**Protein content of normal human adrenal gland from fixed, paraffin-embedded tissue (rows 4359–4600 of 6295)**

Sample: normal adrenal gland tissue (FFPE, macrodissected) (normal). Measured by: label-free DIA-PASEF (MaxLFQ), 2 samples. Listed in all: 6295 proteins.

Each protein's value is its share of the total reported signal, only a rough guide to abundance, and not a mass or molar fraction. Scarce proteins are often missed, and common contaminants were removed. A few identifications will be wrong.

rank	gene	protein	abundance (ppm)	seen in
4359	LSR	Lipolysis-stimulated lipoprotein receptor	27	2/2
4360	FASTKD5	FAST kinase domain-containing protein 5, mitochondrial	27	2/2
4361	DCTN6	Dynactin subunit 6	27	2/2
4362	COMMD8	COMM domain-containing protein 8	27	2/2
4363	KDM1A	Lysine-specific histone demethylase 1A	27	2/2
4364	PPP1R3E	Protein phosphatase 1 regulatory subunit 3E	27	1/2
4365	STAG1	Cohesin subunit SA-1	27	2/2
4366	MRPL1	Large ribosomal subunit protein uL1m	27	2/2
4367	CLASP1	CLIP-associating protein 1	27	2/2
4368	ANKRD30A	Ankyrin repeat domain-containing protein 30A	27	2/2
4369	VHL	von Hippel-Lindau disease tumor suppressor	27	2/2
4370	RABEP1	Rab GTPase-binding effector protein 1	27	2/2
4371	IRS1	Insulin receptor substrate 1	27	2/2
4372	GPKOW	G-patch domain and KOW motifs-containing protein	27	2/2
4373	CHAMP1	Chromosome alignment-maintaining phosphoprotein 1	27	2/2
4374	BMP2K	BMP-2-inducible protein kinase	27	2/2
4375	IFT140	Intraflagellar transport protein 140 homolog	27	2/2
4376	MYH15	Myosin-15	27	2/2
4377	FRMD8	FERM domain-containing protein 8	27	2/2
4378	PPP2R2D	Serine/threonine-protein phosphatase 2A 55 kDa regulatory subunit B delta isoform	27	2/2
4379	MAPKAPK3	MAP kinase-activated protein kinase 3	27	2/2
4380	FABP4	Fatty acid-binding protein, adipocyte	27	2/2
4381	ATL1	Atlastin-1	27	2/2
4382	ARL2BP	ADP-ribosylation factor-like protein 2-binding protein	27	2/2
4383	PTOV1	Prostate tumor-overexpressed gene 1 protein	27	2/2
4384	TBL3	Transducin beta-like protein 3	27	2/2
4385	PBX1	Pre-B-cell leukemia transcription factor 1	27	2/2
4386	SUPT5H	Transcription elongation factor SPT5	27	2/2
4387	IKBIP	Inhibitor of nuclear factor kappa-B kinase-interacting protein	27	2/2
4388	VPS37A	Vacuolar protein sorting-associated protein 37A	27	2/2
4389	GTPBP6	Putative GTP-binding protein 6	27	2/2
4390	NUP58	Nucleoporin p58/p45	27	2/2
4391	RPS6KB1	Ribosomal protein S6 kinase beta-1	27	2/2
4392	EFR3A	Protein EFR3 homolog A	27	2/2
4393	CLN6	Ceroid-lipofuscinosis neuronal protein 6	27	2/2
4394	PEX16	Peroxisomal membrane protein PEX16	27	2/2
4395	WDR81	WD repeat-containing protein 81	27	2/2
4396	EDEM3	ER degradation-enhancing alpha-mannosidase-like protein 3	27	2/2
4397	MRPL50	Large ribosomal subunit protein mL50	27	2/2
4398	EPS8L2	Epidermal growth factor receptor kinase substrate 8-like protein 2	27	2/2
4399	ACAN	Aggrecan core protein	27	2/2
4400	MKRN2	E3 ubiquitin-protein ligase makorin-2	27	2/2
4401	DAPL1	Death-associated protein-like 1	27	2/2
4402	NOS3	Nitric oxide synthase 3	27	2/2
4403	TRIM56	E3 ubiquitin-protein ligase TRIM56	27	2/2
4404	MAGED1	Melanoma-associated antigen D1	27	2/2
4405	PHC2	Polyhomeotic-like protein 2	27	2/2
4406	VGF	Neurosecretory protein VGF	27	1/2
4407	SLC25A25	Mitochondrial adenyl nucleotide antiporter SLC25A25	27	2/2
4408	NSMCE4A	Non-structural maintenance of chromosomes element 4 homolog A	27	2/2
4409	IWS1	Protein IWS1 homolog	27	2/2
4410	WDR33	pre-mRNA 3' end processing protein WDR33	27	2/2
4411	GTF2E1	General transcription factor IIE subunit 1	27	2/2
4412	RBM28	RNA-binding protein 28	27	2/2
4413	PRP4K	Serine/threonine-protein kinase PRP4 homolog	26	2/2
4414	INTS9	Integrator complex subunit 9	26	2/2
4415	UTP18	U3 small nucleolar RNA-associated protein 18 homolog	26	2/2
4416	SLC30A7	Zinc transporter 7	26	2/2
4417	BNIP1	Vesicle transport protein SEC20	26	1/2
4418	PIK3CA	Phosphatidylinositol 4,5-bisphosphate 3-kinase catalytic subunit alpha isoform	26	2/2
4419	ENY2	Transcription and mRNA export factor ENY2	26	2/2
4420	SLC39A6	Zinc transporter ZIP6	26	2/2
4421	XPOT	Exportin-T	26	2/2
4422	RPS6KB2	Ribosomal protein S6 kinase beta-2	26	2/2
4423	SQLE	Squalene monooxygenase	26	2/2
4424	POMC	Pro-opiomelanocortin	26	2/2
4425	TRMT11	tRNA (guanine(10)-N(2))-methyltransferase TRMT11	26	2/2
4426	NIPBL	Nipped-B-like protein	26	2/2
4427	DOCK6	Dedicator of cytokinesis protein 6	26	2/2
4428	ISY1	Pre-mRNA-splicing factor ISY1 homolog	26	2/2
4429	PTPRK	Receptor-type tyrosine-protein phosphatase kappa	26	2/2
4430	POM121C	Nuclear envelope pore membrane protein POM 121C	26	2/2
4431	BYSL	Bystin	26	2/2
4432	UCKL1	Uridine-cytidine kinase-like 1	26	2/2
4433	AKAP11	A-kinase anchor protein 11	26	2/2
4434	GNG11	Guanine nucleotide-binding protein G(I)/G(S)/G(O) subunit gamma-11	26	2/2
4435	ITIH5	Inter-alpha-trypsin inhibitor heavy chain H5	26	2/2
4436	IRGQ	Immunity-related GTPase family Q protein	26	2/2
4437	L1CAM	Neural cell adhesion molecule L1	26	2/2
4438	PRUNE2	Protein prune homolog 2	26	2/2
4439	EIF2AK4	eIF-2-alpha kinase GCN2	26	2/2
4440	PHF23	PHD finger protein 23	26	2/2
4441	MGLL	Monoglyceride lipase	26	2/2
4442	HSPBP1	Hsp70-binding protein 1	26	2/2
4443	LLGL2	LLGL scribble cell polarity complex component 2	26	2/2
4444	TSTD1	Thiosulfate:glutathione sulfurtransferase	26	2/2
4445	OTUD6B	Deubiquitinase OTUD6B	26	2/2
4446	PHC3	Polyhomeotic-like protein 3	26	2/2
4447	SLC35F6	Solute carrier family 35 member F6	26	2/2
4448	TSR1	Pre-rRNA-processing protein TSR1 homolog	26	2/2
4449	CCNY	Cyclin-Y	26	2/2
4450	PIK3R4	Phosphoinositide 3-kinase regulatory subunit 4	26	2/2
4451	TTC39C	Tetratricopeptide repeat protein 39C	26	2/2
4452	TRAPPC10	Trafficking protein particle complex subunit 10	26	2/2
4453	POFUT2	GDP-fucose protein O-fucosyltransferase 2	26	2/2
4454	PPP4C	Serine/threonine-protein phosphatase 4 catalytic subunit	26	2/2
4455	OSBPL1A	Oxysterol-binding protein-related protein 1	26	2/2
4456	DMXL1	DmX-like protein 1	26	2/2
4457	HPS5	BLOC-2 complex member HPS5	26	2/2
4458	TPD52	Tumor protein D52	26	2/2
4459	SDAD1	Protein SDA1 homolog	26	2/2
4460	FIBP	Acidic fibroblast growth factor intracellular-binding protein	26	2/2
4461	PES1	Pescadillo homolog	26	2/2
4462	CARM1	Histone-arginine methyltransferase CARM1	26	2/2
4463	LBR	Delta(14)-sterol reductase LBR	26	2/2
4464	RBBP6	E3 ubiquitin-protein ligase RBBP6	26	2/2
4465	ASCC2	Activating signal cointegrator 1 complex subunit 2	26	2/2
4466	ENTPD1	Ectonucleoside triphosphate diphosphohydrolase 1	26	2/2
4467	EMC4	ER membrane protein complex subunit 4	26	2/2
4468	TSSC4	U5 small nuclear ribonucleoprotein TSSC4	26	1/2
4469	CHD2	Chromodomain-helicase-DNA-binding protein 2	26	2/2
4470	FAM20B	Glycosaminoglycan xylosylkinase	26	2/2
4471	ZNF93	Zinc finger protein 93	26	2/2
4472	ANO8	Anoctamin-8	26	2/2
4473	EMC8	ER membrane protein complex subunit 8	26	2/2
4474	TIMM21	Mitochondrial import inner membrane translocase subunit Tim21	26	2/2
4475	VPS8	Vacuolar protein sorting-associated protein 8 homolog	26	2/2
4476	HCK	Tyrosine-protein kinase HCK	26	2/2
4477	TIMM8A	Mitochondrial import inner membrane translocase subunit Tim8 A	26	2/2
4478	PEX3	Peroxisomal biogenesis factor 3	26	2/2
4479	ADSS1	Adenylosuccinate synthetase isozyme 1	26	2/2
4480	SORL1	Sortilin-related receptor	26	2/2
4481	CHMP5	Charged multivesicular body protein 5	26	1/2
4482	CCDC25	Coiled-coil domain-containing protein 25	25	2/2
4483	YTHDC2	3'-5' RNA helicase YTHDC2	25	2/2
4484	PPM1K	Protein phosphatase Mn(2+)-dependent 1K	25	2/2
4485	EXOC6	Exocyst complex component 6	25	2/2
4486	HAUS6	HAUS augmin-like complex subunit 6	25	2/2
4487	HEATR5B	HEAT repeat-containing protein 5B	25	2/2
4488	RAB23	Ras-related protein Rab-23	25	2/2
4489	C7orf25	UPF0415 protein C7orf25	25	2/2
4490	USP17L10	Ubiquitin carboxyl-terminal hydrolase 17-like protein 10	25	1/2
4491	TFB1M	Dimethyladenosine transferase 1, mitochondrial	25	2/2
4492	ASPA	Aspartoacylase	25	2/2
4493	WRNIP1	ATPase WRNIP1	25	2/2
4494	ASF1A	Histone chaperone ASF1A	25	2/2
4495	NR0B1	Nuclear receptor subfamily 0 group B member 1	25	2/2
4496	ARMC9	LisH domain-containing protein ARMC9	25	2/2
4497	PTGS1	Prostaglandin G/H synthase 1	25	2/2
4498	ARL6IP4	ADP-ribosylation factor-like protein 6-interacting protein 4	25	2/2
4499	IGHA2	Immunoglobulin heavy constant alpha 2	25	1/2
4500	NOP16	Nucleolar protein 16	25	2/2
4501	PHRF1	PHD and RING finger domain-containing protein 1	25	2/2
4502	TTI1	TELO2-interacting protein 1 homolog	25	2/2
4503	LSG1	Large subunit GTPase 1 homolog	25	2/2
4504	TRAPPC9	Trafficking protein particle complex subunit 9	25	2/2
4505	SPG11	Spatacsin	25	2/2
4506	FTSJ3	pre-rRNA 2'-O-ribose RNA methyltransferase FTSJ3	25	2/2
4507	FBXO7	F-box only protein 7	25	2/2
4508	STARD3	StAR-related lipid transfer protein 3	25	2/2
4509	SNUPN	Snurportin-1	25	2/2
4510	NT5DC1	5'-nucleotidase domain-containing protein 1	25	2/2
4511	WDR20	WD repeat-containing protein 20	25	2/2
4512	BLOC1S4	Biogenesis of lysosome-related organelles complex 1 subunit 4	25	2/2
4513	KLHL22	Kelch-like protein 22	25	2/2
4514	QSOX2	Sulfhydryl oxidase 2	25	2/2
4515	CXCL12	Stromal cell-derived factor 1	25	1/2
4516	TELO2	Telomere length regulation protein TEL2 homolog	25	2/2
4517	DNAJB12	DnaJ homolog subfamily B member 12	25	2/2
4518	HLA-E	HLA class I histocompatibility antigen, alpha chain E	25	2/2
4519	MCMBP	Mini-chromosome maintenance complex-binding protein	25	2/2
4520	CPSF2	Cleavage and polyadenylation specificity factor subunit 2	25	2/2
4521	ZCCHC8	Zinc finger CCHC domain-containing protein 8	25	2/2
4522	NEMF	Ribosome quality control complex subunit NEMF	25	2/2
4523	PRUNE1	Exopolyphosphatase PRUNE1	25	2/2
4524	PIK3C2A	Phosphatidylinositol 4-phosphate 3-kinase C2 domain-containing subunit alpha	25	2/2
4525	CARMIL1	F-actin-uncapping protein LRRC16A	25	2/2
4526	DCAF7	DDB1- and CUL4-associated factor 7	25	2/2
4527	NBEA	Neurobeachin	25	2/2
4528	PHACTR4	Phosphatase and actin regulator 4	25	2/2
4529	CNST	Consortin	25	2/2
4530	COPZ2	Coatomer subunit zeta-2	25	2/2
4531	CHCHD2	Coiled-coil-helix-coiled-coil-helix domain-containing protein 2	25	1/2
4532	CTF1	Cardiotrophin-1	25	2/2
4533	WDR54	WD repeat-containing protein 54	25	2/2
4534	APOC2	Apolipoprotein C-II	25	2/2
4535	ANKRD46	Ankyrin repeat domain-containing protein 46	25	2/2
4536	YIF1B	Protein YIF1B	25	2/2
4537	CORO2B	Coronin-2B	25	2/2
4538	ERBIN	Erbin	25	2/2
4539	SLC47A1	Multidrug and toxin extrusion protein 1	25	2/2
4540	ANKHD1	Ankyrin repeat and KH domain-containing protein 1	25	2/2
4541	MICU1	Calcium uptake protein 1, mitochondrial	25	2/2
4542	MAN2B2	Epididymis-specific alpha-mannosidase	25	2/2
4543	POP7	Ribonuclease P protein subunit p20	25	2/2
4544	OGDHL	2-oxoglutarate dehydrogenase-like, mitochondrial	25	2/2
4545	TRMT6	tRNA (adenine(58)-N(1))-methyltransferase non-catalytic subunit TRM6	25	2/2
4546	INPPL1	Phosphatidylinositol 3,4,5-trisphosphate 5-phosphatase 2	25	2/2
4547	COL5A2	Collagen alpha-2(V) chain	25	2/2
4548	SLC27A3	Long-chain fatty acid transport protein 3	25	2/2
4549	HINT3	Adenosine 5'-monophosphoramidase HINT3	25	2/2
4550	CASP1	Caspase-1	25	2/2
4551	RFC4	Replication factor C subunit 4	25	2/2
4552	SYTL2	Synaptotagmin-like protein 2	25	2/2
4553	CADM1	Cell adhesion molecule 1	25	2/2
4554	TIMP1	Metalloproteinase inhibitor 1	25	1/2
4555	MRPL53	Large ribosomal subunit protein mL53	25	2/2
4556	CYTH1	Cytohesin-1	25	1/2
4557	KMT2D	Histone-lysine N-methyltransferase 2D	25	1/2
4558	EPX	Eosinophil peroxidase	25	2/2
4559	CYRIA	CYFIP-related Rac1 interactor A	25	2/2
4560	ACTN3	Alpha-actinin-3	25	2/2
4561	TAP1	Antigen peptide transporter 1	25	2/2
4562	FBLL1	RNA 2'-O-methyltransferase FBLL1	24	2/2
4563	RTN4IP1	NAD(P)H oxidoreductase RTN4IP1, mitochondrial	24	2/2
4564	JADE3	Protein Jade-3	24	2/2
4565	PRG4	Proteoglycan 4	24	2/2
4566	GGT7	Glutathione hydrolase 7	24	2/2
4567	SRSF5	Serine/arginine-rich splicing factor 5	24	2/2
4568	ZC3H15	Zinc finger CCCH domain-containing protein 15	24	2/2
4569	CCDC90B	Coiled-coil domain-containing protein 90B, mitochondrial	24	2/2
4570	BLOC1S1	Biogenesis of lysosome-related organelles complex 1 subunit 1	24	2/2
4571	KPNA3	Importin subunit alpha-4	24	1/2
4572	PHF21A	PHD finger protein 21A	24	2/2
4573	NF1	Neurofibromin	24	2/2
4574	NOP9	Nucleolar protein 9	24	2/2
4575	CHKA	Choline kinase alpha	24	2/2
4576	NMD3	60S ribosomal export protein NMD3	24	2/2
4577	NMNAT1	Nicotinamide/nicotinic acid mononucleotide adenylyltransferase 1	24	2/2
4578	ZC3H18	Zinc finger CCCH domain-containing protein 18	24	2/2
4579	PEA15	Astrocytic phosphoprotein PEA-15	24	2/2
4580	PLIN4	Perilipin-4	24	2/2
4581	FRMD5	FERM domain-containing protein 5	24	2/2
4582	MEPCE	7SK snRNA methylphosphate capping enzyme	24	2/2
4583	SEMA4B	Semaphorin-4B	24	2/2
4584	ALKBH5	RNA demethylase ALKBH5	24	2/2
4585	ENSA	Alpha-endosulfine	24	2/2
4586	PPIL1	Peptidyl-prolyl cis-trans isomerase-like 1	24	2/2
4587	IGLV3-19	Immunoglobulin lambda variable 3-19	24	2/2
4588	ERN1	Serine/threonine-protein kinase/endoribonuclease IRE1	24	2/2
4589	SYNRG	Synergin gamma	24	2/2
4590	NOA1	Nitric oxide-associated protein 1	24	2/2
4591	USP11	Ubiquitin carboxyl-terminal hydrolase 11	24	2/2
4592	COX19	Cytochrome c oxidase assembly protein COX19	24	2/2
4593	RCSD1	CapZ-interacting protein	24	2/2
4594	MTFMT	Methionyl-tRNA formyltransferase, mitochondrial	24	2/2
4595	CDC42EP4	Cdc42 effector protein 4	24	1/2
4596	RAB32	Ras-related protein Rab-32	24	2/2
4597	GFM2	Ribosome-releasing factor 2, mitochondrial	24	2/2
4598	DAAM2	Disheveled-associated activator of morphogenesis 2	24	2/2
4599	HEATR3	HEAT repeat-containing protein 3	24	2/2
4600	PPP1R2	Protein phosphatase inhibitor 2	24	2/2